# Rat heart right atrium compared with right ventricle [1-271 of 1084]

Right atrial and right ventricular free-wall tissue from healthy rats was compared by label-free mass spectrometry. The two chambers differ in contractile protein isoforms, hormone secretion and electrical properties. The right atrium also contains the pacemaker region of the heart.

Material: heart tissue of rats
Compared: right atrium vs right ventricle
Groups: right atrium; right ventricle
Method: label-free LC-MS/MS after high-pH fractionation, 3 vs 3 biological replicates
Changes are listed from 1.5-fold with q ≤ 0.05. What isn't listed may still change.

Of 5179 proteins tested, 430 were higher and 654 lower in “right atrium” than in “right ventricle”.

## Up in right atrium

| Gene | Name | Factor | Consistent replicates |
| --- | --- | --- | --- |
| Aldh1b1 | aldehyde dehydrogenase 1 family, member B1 | 420-fold | 3/3 |
| Mybphl | Myosin-binding protein H-like | 240-fold | 3/3 |
| Stard10 | StAR-related lipid transfer (START) domain containing 10 | 58-fold | 3/3 |
| Myl4 | myosin, light chain 4 | 45-fold | 3/3 |
| Pam | peptidylglycine alpha-amidating monooxygenase | 37-fold | 3/3 |
| Dkk3 | dickkopf WNT signaling pathway inhibitor 3 | 34-fold | 3/3 |
| Myl7 | myosin, light chain 7, regulatory | 30-fold | 3/3 |
| Nppb | Natriuretic peptides B | 29-fold | 3/3 |
| Sbk2 | Serine/threonine-protein kinase SBK2 | 28-fold | 3/3 |
| Cpe | carboxypeptidase E | 27-fold | 3/3 |
| Nppa | Natriuretic peptides A | 25-fold | 3/3 |
| RGD1311744 | similar to RIKEN cDNA 5830475I06 | 23-fold | 3/3 |
| Kcnj3 | potassium inwardly-rectifying channel, subfamily J, member 3 | 22-fold | 3/3 |
| Epha4 | Eph receptor A4 | 21-fold | 3/3 |
| Igsf1 | immunoglobulin superfamily, member 1 | 17-fold | 3/3 |
| Itpr1 | inositol 1,4,5-trisphosphate receptor, type 1 | 14-fold | 3/3 |
| Prkag2 | protein kinase, AMP-activated, gamma 2 non-catalytic subunit | 11-fold | 3/3 |
| Pdk3 | pyruvate dehydrogenase kinase, isozyme 3 | 11-fold | 3/3 |
| Clic3 | chloride intracellular channel 3 | 9.9-fold | 3/3 |
| Npr3 | natriuretic peptide receptor 3 | 8.5-fold | 3/3 |
| Plvap | Plasmalemma vesicle-associated protein | 7.8-fold | 3/3 |
| Rnf181 | E3 ubiquitin-protein ligase RNF181 | 7.5-fold | 2/2 |
| Gng2 | guanine nucleotide binding protein (G protein), gamma 2 | 7.1-fold | 3/3 |
| Amph | amphiphysin | 6.9-fold | 3/3 |
| Snca | synuclein, alpha (non A4 component of amyloid precursor) | 6.8-fold | 3/3 |
| Phka2 | phosphorylase kinase, alpha 2 | 6.7-fold | 3/3 |
| Cdh11 | cadherin 11 | 6.4-fold | 3/3 |
| Kcnj5 | G protein-activated inward rectifier potassium channel 4 | 6.4-fold | 3/3 |
| Msln | mesothelin | 6.4-fold | 3/3 |
| Agpat4 | 1-acyl-sn-glycerol-3-phosphate acyltransferase delta | 6.4-fold | 3/3 |
| Tmed3 | transmembrane emp24 protein transport domain containing 3 | 6.3-fold | 3/3 |
| Tdrkh | tudor and KH domain containing | 5.8-fold | 3/3 |
| Sort1 | sortilin 1 | 5.6-fold | 3/3 |
| Cgnl1 | cingulin-like 1 | 5.3-fold | 3/3 |
| Qsox1 | Sulfhydryl oxidase 1 | 5.2-fold | 3/3 |
| Pick1 | protein interacting with PRKCA 1 | 5-fold | 3/3 |
| Krt8 | Keratin, type II cytoskeletal 8 | 4.8-fold | 3/3 |
| Gpc4 | glypican 4 | 4.7-fold | 3/3 |
| Clu | clusterin | 4.7-fold | 3/3 |
| Amt | aminomethyltransferase | 4.7-fold | 3/3 |
| Klhl40 | kelch-like family member 40 | 4.7-fold | 3/3 |
| Mfap2 | microfibrillar-associated protein 2 | 4.6-fold | 3/3 |
| Tppp3 | Tubulin polymerization-promoting protein family member 3 | 4.6-fold | 3/3 |
| Spryd7 | SPRY domain-containing protein 7 | 4.5-fold | 3/3 |
| Setd7 | SET domain containing (lysine methyltransferase) 7 | 4.4-fold | 3/3 |
| Cntnap1 | Contactin-associated protein 1 | 4.3-fold | 3/3 |
| Adipoq | adiponectin, C1Q and collagen domain containing | 4.3-fold | 3/3 |
| Ddhd1 | DDHD domain containing 1 | 4.2-fold | 3/3 |
| Ppl | periplakin | 4.2-fold | 3/3 |
| Mgp | matrix Gla protein | 4.2-fold | 3/3 |
| Vcam1 | vascular cell adhesion molecule 1 | 4.2-fold | 3/3 |
| Xirp2 | xin actin-binding repeat containing 2 | 4.2-fold | 3/3 |
| Pycr2 | pyrroline-5-carboxylate reductase family, member 2 | 4.1-fold | 3/3 |
| Atp8a1 | ATPase, aminophospholipid transporter (APLT), class I, type 8A, member 1 | 4-fold | 3/3 |
| Gnao1 | Guanine nucleotide-binding protein G(o) subunit alpha | 4-fold | 3/3 |
| Igfbp5 | Insulin-like growth factor-binding protein 5 | 3.9-fold | 3/3 |
| Cacna2d2 | calcium channel, voltage-dependent, alpha 2/delta subunit 2 | 3.8-fold | 3/3 |
| Abcb9 | ABC-type oligopeptide transporter ABCB9 | 3.7-fold | 3/3 |
| Pgghg | ATH1, acid trehalase-like 1 (yeast) | 3.7-fold | 3/3 |
| Sgce | sarcoglycan, epsilon | 3.7-fold | 3/3 |
| Ppp1r1a | Protein phosphatase 1 regulatory subunit 1A | 3.6-fold | 3/3 |
| Stx5 | syntaxin 5 | 3.6-fold | 3/3 |
| Arfgef1 | ADP-ribosylation factor guanine nucleotide-exchange factor 1(brefeldin A-inhibited) | 3.6-fold | 3/3 |
| Tspan13 | Tetraspanin-13 | 3.5-fold | 2/2 |
| Top2a | topoisomerase (DNA) II alpha | 3.4-fold | 3/3 |
| Tpd52l1 | tumor protein D52-like 1 | 3.3-fold | 3/3 |
| Aldh3a1 | aldehyde dehydrogenase 3 family, member A1 | 3.2-fold | 3/3 |
| Efemp2 | EGF-containing fibulin-like extracellular matrix protein 2 | 3.2-fold | 3/3 |
| Sec61a1 | Sec61 alpha 1 subunit (S. cerevisiae) | 3.2-fold | 3/3 |
| Vamp4 | vesicle-associated membrane protein 4 | 3.2-fold | 3/3 |
| Cul4b | cullin 4B | 3.2-fold | 3/3 |
| Rer1 | retention in endoplasmic reticulum sorting receptor 1 | 3.2-fold | 3/3 |
| Mecp2 | methyl CpG binding protein 2 | 3.1-fold | 3/3 |
| Itm2c | Integral membrane protein 2C | 3.1-fold | 3/3 |
| Corin | corin, serine peptidase | 3.1-fold | 3/3 |
| Tmem87a | transmembrane protein 87A | 3.1-fold | 3/3 |
| Dmtn | dematin actin binding protein | 3-fold | 3/3 |
| Cobl | Protein cordon-bleu | 3-fold | 3/3 |
| Aplp2 | amyloid beta (A4) precursor-like protein 2 | 3-fold | 3/3 |
| Rpl3 | ribosomal protein L3 | 3-fold | 3/3 |
| Col6a3 | collagen, type VI, alpha 3 | 3-fold | 3/3 |
| Pycs | aldehyde dehydrogenase 18 family, member A1 | 3-fold | 3/3 |
| Golim4 | golgi integral membrane protein 4 | 3-fold | 3/3 |
| Abcb6 | ATP-binding cassette sub-family B member 6 | 3-fold | 3/3 |
| Ehbp1 | EH domain binding protein 1 | 2.9-fold | 3/3 |
| Pdlim3 | PDZ and LIM domain 3 | 2.9-fold | 3/3 |
| Scn7a | Sodium channel protein type 7 subunit alpha | 2.9-fold | 3/3 |
| Ano10 | anoctamin 10 | 2.9-fold | 3/3 |
| Man2a2 | mannosidase, alpha, class 2A, member 2 | 2.9-fold | 3/3 |
| Dad1 | defender against cell death 1 | 2.9-fold | 3/3 |
| Yif1a | Yip1 interacting factor homolog A (S. cerevisiae) | 2.9-fold | 3/3 |
| Ace | Angiotensin-converting enzyme | 2.9-fold | 3/3 |
| Cd55 | Cd55 molecule | 2.9-fold | 3/3 |
| Timp3 | TIMP metallopeptidase inhibitor 3 | 2.8-fold | 3/3 |
| Cpd | carboxypeptidase D | 2.8-fold | 3/3 |
| Sod3 | Extracellular superoxide dismutase [Cu-Zn] | 2.8-fold | 3/3 |
| Krt19 | Keratin, type I cytoskeletal 19 | 2.8-fold | 3/3 |
| Rp2 | retinitis pigmentosa 2 homolog (human) | 2.8-fold | 2/2 |
| Myoz2 | myozenin 2 | 2.8-fold | 3/3 |
| Tbk1 | TANK-binding kinase 1 | 2.8-fold | 3/3 |
| Mical3 | microtubule associated monooxygenase, calponin and LIM domain containing 3 | 2.8-fold | 3/3 |
| Col6a1 | collagen, type VI, alpha 1 | 2.8-fold | 3/3 |
| Ece1 | endothelin converting enzyme 1 | 2.8-fold | 3/3 |
| Nucb2 | nucleobindin 2 | 2.8-fold | 3/3 |
| Igfbp3 | insulin-like growth factor binding protein 3 | 2.8-fold | 3/3 |
| RGD1304884 | similar to RIKEN cDNA 6430548M08 | 2.7-fold | 3/3 |
| Ptpn9 | Tyrosine-protein phosphatase non-receptor type 9 | 2.7-fold | 3/3 |
| Stx12 | Syntaxin-12 | 2.7-fold | 3/3 |
| Fbn1 | fibrillin 1 | 2.7-fold | 3/3 |
| Eps8 | epidermal growth factor receptor pathway substrate 8 | 2.7-fold | 3/3 |
| Tmed2 | Transmembrane emp24 domain-containing protein 2 | 2.7-fold | 3/3 |
| Copz2 | coatomer protein complex, subunit zeta 2 | 2.7-fold | 3/3 |
| Rpa1 | replication protein A1 | 2.7-fold | 3/3 |
| Col6a2 | collagen, type VI, alpha 2 | 2.7-fold | 3/3 |
| Aox1 | aldehyde oxidase 1 | 2.6-fold | 3/3 |
| Masp2 | mannan-binding lectin serine peptidase 2 | 2.6-fold | 3/3 |
| Gatsl2 | GATS protein-like 2 | 2.6-fold | 3/3 |
| Pkp4 | plakophilin 4 | 2.6-fold | 3/3 |
| Serpinb1a | Leukocyte elastase inhibitor A | 2.6-fold | 3/3 |
| Rcbtb2 | RCC1 and BTB domain-containing protein 2 | 2.6-fold | 3/3 |
| Alcam | activated leukocyte cell adhesion molecule | 2.6-fold | 3/3 |
| Hist1h4b | histone cluster 1, H4b | 2.6-fold | 3/3 |
| Agpat5 | 1-acylglycerol-3-phosphate O-acyltransferase 5 | 2.5-fold | 3/3 |

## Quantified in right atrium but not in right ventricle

| Symbol | Name | Replicates detected |
| --- | --- | --- |
| Loxl1 | lysyl oxidase-like 1 | 3/3 |
| Atp1b4 | ATPase, (Na+)/K+ transporting, beta 4 polypeptide | 3/3 |
| Atp6v1g2 | ATPase, H+ transporting, lysosomal V1 subunit G2 | 3/3 |
| Ica1 | islet cell autoantigen 1 | 3/3 |
| Ctgf | connective tissue growth factor | 3/3 |
| Traf5 | similar to TNF receptor-associated factor 5 | 3/3 |
| Thada | thyroid adenoma associated | 3/3 |
| Camk1d | calcium/calmodulin-dependent protein kinase ID | 3/3 |
| Ggh | Gamma-glutamyl hydrolase | 3/3 |
| Myl1 | Myosin light chain 1/3, skeletal muscle isoform | 3/3 |
| Tmem119 | transmembrane protein 119 | 3/3 |
| Evpl | envoplakin | 3/3 |
| Tbx5 |  | 3/3 |
| Rabif | Guanine nucleotide exchange factor MSS4 | 3/3 |
| Sytl2 | synaptotagmin-like 2 | 3/3 |
| Tmcc2 | transmembrane and coiled-coil domain family 2 | 3/3 |
| Ripk2 | receptor-interacting serine-threonine kinase 2 | 3/3 |
| Tctn2 | tectonic family member 2 | 3/3 |
| Spats2l | spermatogenesis associated, serine-rich 2-like | 3/3 |
| Heatr5a | HEAT repeat containing 5A | 3/3 |
| Braf | B-Raf proto-oncogene, serine/threonine kinase | 3/3 |
| Fbll1 | fibrillarin-like 1 | 3/3 |
| Ubac2 | UBA domain containing 2 | 3/3 |
| Emc4 | ER membrane protein complex subunit 4 | 3/3 |
| Patj | InaD-like protein | 3/3 |

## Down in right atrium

| Gene | Name | Factor | Consistent replicates |
| --- | --- | --- | --- |
| Myl2 | Myosin regulatory light chain 2, ventricular/cardiac muscle isoform | 110-fold | 3/3 |
| Myom3 | myomesin 3 | 46-fold | 2/2 |
| Myl10 | myosin, light chain 10, regulatory | 41-fold | 3/3 |
| Myl3 | Myosin light chain 3 | 39-fold | 3/3 |
| Tp53i3 | Quinone oxidoreductase-like protein 2 | 38-fold | 3/3 |
| Gpsm1 | G-protein signaling modulator 1 | 32-fold | 3/3 |
| Myh7 | myosin, heavy chain 7, cardiac muscle, beta | 23-fold | 3/3 |
| Smyd2 | N-lysine methyltransferase SMYD2 | 14-fold | 3/3 |
| Tuba8 | Tubulin alpha-8 chain | 14-fold | 3/3 |
| Rpl3l | ribosomal protein L3-like | 11-fold | 3/3 |
| Alas1 | aminolevulinate, delta-, synthase 1 | 10-fold | 3/3 |
| Serhl2 | serine hydrolase-like 2 | 10-fold | 2/2 |
| Fam213b | family with sequence similarity 213, member B | 8.9-fold | 3/3 |
| LOC681367 | hypothetical protein LOC681367 | 8.8-fold | 2/2 |
| Atp5mpl | ATP synthase subunit ATP5MPL, mitochondrial | 8.4-fold | 3/3 |
| Bdh1 | 3-hydroxybutyrate dehydrogenase, type 1 | 7.8-fold | 3/3 |
| Coq10a | coenzyme Q10 homolog A (S. cerevisiae) | 7.5-fold | 3/3 |
| Plin5 | Perilipin-5 | 7.3-fold | 3/3 |
| Trim72 | Tripartite motif-containing protein 72 | 6.8-fold | 3/3 |
| Chchd7 | coiled-coil-helix-coiled-coil-helix domain containing 7 | 6.7-fold | 2/2 |
| Cox7a1 | Uncharacterized protein | 6.4-fold | 3/3 |
| Cyp27a1 | cytochrome P450, family 27, subfamily a, polypeptide 1 | 6.4-fold | 3/3 |
| Gpd1 | glycerol-3-phosphate dehydrogenase 1 (soluble) | 6.3-fold | 3/3 |
| Plin2 | perilipin 2 | 6.1-fold | 3/3 |
| Gpt | Alanine aminotransferase 1 | 5.9-fold | 3/3 |
| Slc25a22 | Mitochondrial glutamate carrier 1 | 5.7-fold | 3/3 |
| Ndufc1 | NADH dehydrogenase (ubiquinone) 1, subcomplex unknown, 1 | 5.7-fold | 3/3 |
| ENSRNOG00000048902 | influenza virus NS1A binding protein | 5.5-fold | 2/2 |
| Acadm | acyl-CoA dehydrogenase, C-4 to C-12 straight chain | 5.5-fold | 3/3 |
| Acads | acyl-CoA dehydrogenase, C-2 to C-3 short chain | 5.4-fold | 3/3 |
| Slc25a34 | solute carrier family 25, member 34 | 5.3-fold | 3/3 |
| Ndufab1 | similar to Acyl carrier protein, mitochondrial precursor (ACP) (NADH-ubiquinone oxidoreductase 9.6 kDa subunit) (CI-SDAP) | 5.3-fold | 3/3 |
| Echdc3 | enoyl CoA hydratase domain containing 3 | 5.1-fold | 3/3 |
| Dhrs4 | Dehydrogenase/reductase SDR family member 4 | 5.1-fold | 3/3 |
| Sacs | sacsin molecular chaperone | 4.9-fold | 3/3 |
| Fhl2 | Four and a half LIM domains protein 2 | 4.9-fold | 3/3 |
| Sdhaf2 | Succinate dehydrogenase assembly factor 2, mitochondrial | 4.9-fold | 3/3 |
| Csrp2 | cysteine and glycine-rich protein 2 | 4.7-fold | 2/2 |
| Adhfe1 | alcohol dehydrogenase, iron containing, 1 | 4.7-fold | 3/3 |
| Crat | carnitine O-acetyltransferase | 4.6-fold | 3/3 |
| Fam162a | family with sequence similarity 162, member A | 4.5-fold | 3/3 |
| Mecr | mitochondrial trans-2-enoyl-CoA reductase | 4.4-fold | 3/3 |
| Ndufaf6 | NADH dehydrogenase (ubiquinone) complex I, assembly factor 6 | 4.4-fold | 3/3 |
| Pfkfb2 | 6-phosphofructo-2-kinase/fructose-2,6-bisphosphatase 2 | 4.4-fold | 3/3 |
| Ckmt2 | creatine kinase, mitochondrial 2 | 4.4-fold | 3/3 |
| Pyurf | Protein preY, mitochondrial | 4.4-fold | 2/2 |
| Cox5b | cytochrome c oxidase subunit Vb | 4.4-fold | 3/3 |
| Impa2 | inositol (myo)-1(or 4)-monophosphatase 2 | 4.3-fold | 3/3 |
| Acaa2 | acetyl-CoA acyltransferase 2 | 4.3-fold | 3/3 |
| Cyp20a1 | cytochrome P450, family 20, subfamily a, polypeptide 1 | 4.3-fold | 3/3 |
| Acot13 | acyl-CoA thioesterase 13 | 4.3-fold | 3/3 |
| Acad10 | acyl-CoA dehydrogenase family, member 10 | 4.3-fold | 3/3 |
| Gnb3 | Guanine nucleotide-binding protein G(I)/G(S)/G(T) subunit beta-3 | 4.2-fold | 3/3 |
| Atp5if1 | ATPase inhibitor, mitochondrial | 4-fold | 3/3 |
| Hmgcl | 3-hydroxymethyl-3-methylglutaryl-CoA lyase | 4-fold | 3/3 |
| Ocrl | oculocerebrorenal syndrome of Lowe | 3.9-fold | 2/2 |
| RGD1303003 | homolog of zebrafish ES1 | 3.9-fold | 3/3 |
| Macrod1 | MACRO domain containing 1 | 3.8-fold | 3/3 |
| Ak4 | adenylate kinase 4 | 3.8-fold | 3/3 |
| Etfdh | electron-transferring-flavoprotein dehydrogenase | 3.8-fold | 3/3 |
| Tesc | tescalcin | 3.8-fold | 3/3 |
| Ndrg2 | NDRG family member 2 | 3.7-fold | 3/3 |
| Sco2 | SCO cytochrome oxidase deficient homolog 2 (yeast) | 3.7-fold | 3/3 |
| Rgma | repulsive guidance molecule family member A | 3.7-fold | 2/2 |
| Grpel1 | GrpE protein homolog 1, mitochondrial | 3.7-fold | 3/3 |
| Kcnj11 | ATP-sensitive inward rectifier potassium channel 11 | 3.7-fold | 3/3 |
| Map3k5 | mitogen-activated protein kinase kinase kinase 5 | 3.7-fold | 2/2 |
| Cbr1 | carbonyl reductase | 3.7-fold | 3/3 |
| Cyth1 | Cytohesin-1 | 3.7-fold | 3/3 |
| Fxn | frataxin | 3.7-fold | 3/3 |
| Eci2 | enoyl-CoA delta isomerase 2 | 3.7-fold | 3/3 |
| Nampt | Nicotinamide phosphoribosyltransferase | 3.6-fold | 3/3 |
| Ndufaf3 | NADH dehydrogenase [ubiquinone] 1 alpha subcomplex assembly factor 3 | 3.6-fold | 3/3 |
| Slc25a20 | solute carrier family 25 (carnitine/acylcarnitine translocase), member 20 | 3.6-fold | 3/3 |
| Tmem65 | transmembrane protein 65 | 3.6-fold | 3/3 |
| Ndufa1 | NADH dehydrogenase (ubiquinone) 1 alpha subcomplex, 1 | 3.5-fold | 3/3 |
| Ehhadh | Peroxisomal bifunctional enzyme | 3.5-fold | 3/3 |
| Pdk1 | pyruvate dehydrogenase kinase, isozyme 1 | 3.5-fold | 3/3 |
| Mterf2 | MTERF domain containing 3 | 3.5-fold | 3/3 |
| Mrpl10 | Large ribosomal subunit protein uL10m | 3.5-fold | 3/3 |
| Cmc2 | C-x(9)-C motif containing 2 | 3.5-fold | 3/3 |
| Mrpl54 | mitochondrial ribosomal protein L54 | 3.4-fold | 2/2 |
| Hadh | Hydroxyacyl-coenzyme A dehydrogenase, mitochondrial | 3.4-fold | 3/3 |
| Cpt2 | carnitine palmitoyltransferase 2 | 3.4-fold | 3/3 |
| Aldh5a1 | aldehyde dehydrogenase 5 family, member A1 | 3.4-fold | 3/3 |
| Fabp3 | Fatty acid-binding protein, heart | 3.4-fold | 3/3 |
| Plbd1 | Phospholipase B-like 1 | 3.4-fold | 3/3 |
| Bsg | Basigin | 3.4-fold | 3/3 |
| Eci1 | enoyl-CoA delta isomerase 1 | 3.4-fold | 3/3 |
| Alkbh7 | alkB, alkylation repair homolog 7 (E. coli) | 3.3-fold | 3/3 |
| Atp5j2 | ATP synthase, H+ transporting, mitochondrial Fo complex, subunit F2 | 3.3-fold | 3/3 |
| Mtfp1 | mitochondrial fission process 1 | 3.3-fold | 3/3 |
| Acadvl | acyl-CoA dehydrogenase, very long chain | 3.3-fold | 3/3 |
| Lypla1 | lysophospholipase I | 3.3-fold | 3/3 |
| Myh6 | myosin, heavy chain 6, cardiac muscle, alpha | 3.3-fold | 3/3 |
| ENSRNOG00000040303 | CCAAT/enhancer binding protein (C/EBP), zeta, opposite strand | 3.3-fold | 3/3 |
| Apobec2 | apolipoprotein B mRNA editing enzyme, catalytic polypeptide-like 2 | 3.2-fold | 3/3 |
| Sdhc | succinate dehydrogenase complex, subunit C, integral membrane protein | 3.2-fold | 3/3 |
| Ech1 | enoyl CoA hydratase 1, peroxisomal | 3.2-fold | 3/3 |
| Fam185a | family with sequence similarity 185, member A | 3.2-fold | 3/3 |
| Ndufb10 | NADH dehydrogenase (ubiquinone) 1 beta subcomplex, 10 | 3.2-fold | 3/3 |
| Mrpl33 | mitochondrial ribosomal protein L33 | 3.2-fold | 3/3 |
| Ndufa3 | similar to NADH-ubiquinone oxidoreductase B9 subunit (Complex I-B9) (CI-B9) | 3.2-fold | 3/3 |
| Hspb6 | Heat shock protein beta-6 | 3.2-fold | 3/3 |
| Mrrf | Ribosome-recycling factor, mitochondrial | 3.2-fold | 3/3 |
| Ndufs7 | NADH dehydrogenase (ubiquinone) Fe-S protein 7 | 3.1-fold | 3/3 |
| Mpc2 | Mitochondrial pyruvate carrier 2 | 3.1-fold | 3/3 |
| Txn2 | Thioredoxin, mitochondrial | 3.1-fold | 3/3 |
| Slc25a19 | solute carrier family 25 (mitochondrial thiamine pyrophosphate carrier), member 19 | 3.1-fold | 3/3 |
| Bcat2 | branched chain amino acid transaminase 2, mitochondrial | 3.1-fold | 3/3 |
| Acot2 | acyl-CoA thioesterase 2 | 3.1-fold | 3/3 |
| Tmem177 | Transmembrane protein 177 | 3.1-fold | 3/3 |
| Acsf2 | Medium-chain acyl-CoA ligase ACSF2, mitochondrial | 3.1-fold | 3/3 |
| Ube2d3 | Ubiquitin-conjugating enzyme E2 D3 | 3.1-fold | 3/3 |
| Lrrc1 | leucine rich repeat containing 1 | 3-fold | 2/2 |
| Ntpcr | nucleoside-triphosphatase, cancer-related | 3-fold | 3/3 |
| Pcyt2 | phosphate cytidylyltransferase 2, ethanolamine | 3-fold | 3/3 |
| Ndufb5 | NADH dehydrogenase (ubiquinone) 1 beta subcomplex, 5 | 3-fold | 3/3 |
| Tha1 | similar to threonine aldolase 1 | 3-fold | 3/3 |
| Smarcd2 | SWI/SNF related, matrix associated, actin dependent regulator of chromatin, subfamily d, member 2 | 3-fold | 3/3 |
| Rps6kb2 | ribosomal protein S6 kinase, polypeptide 2 | 3-fold | 2/2 |
| Amacr | alpha-methylacyl-CoA racemase | 3-fold | 3/3 |
| Cyc1 | cytochrome c-1 | 3-fold | 3/3 |

In the atrium, natriuretic peptides A and B, Myl7, Myl4 and Mybphl are higher, as are the G-protein-gated potassium channel subunits Kcnj3 and Kcnj5. The cardiac transcription factor Tbx5 was detected only in the atrium. The ventricle shows higher Myl2, Myl3, Myh7 and several mitochondrial and lipid-handling proteins such as Plin5 and Acadm.